## Transcription elongation factor spt5 (spt5), Schizosaccharomyces pombe

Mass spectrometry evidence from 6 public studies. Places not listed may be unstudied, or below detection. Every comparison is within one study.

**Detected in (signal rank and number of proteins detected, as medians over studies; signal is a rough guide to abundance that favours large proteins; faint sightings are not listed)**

cultured cells  rank 790 of 2400 (3 studies, 730 to 800)

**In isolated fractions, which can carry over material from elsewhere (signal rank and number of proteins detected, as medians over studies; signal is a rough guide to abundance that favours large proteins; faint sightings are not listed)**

cultured cells, culture medium  rank 450 of 2800 (1 study)

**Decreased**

phosphate-free medium for 12 h vs before starvation — Schizosaccharomyces pombe whole-cell lysates — 1.3-fold
phosphate-free medium for 24 h vs before starvation — Schizosaccharomyces pombe whole-cell lysates — 1.4-fold

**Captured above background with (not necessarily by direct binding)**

Hap2-GFP pull-down vs untagged control — anti-GFP pull-downs from fission yeast cells — 8.3-fold (n=3)
Ino80-3HA pull-down vs untagged control — anti-HA pull-downs from fission yeast cells — 50-fold (n=3)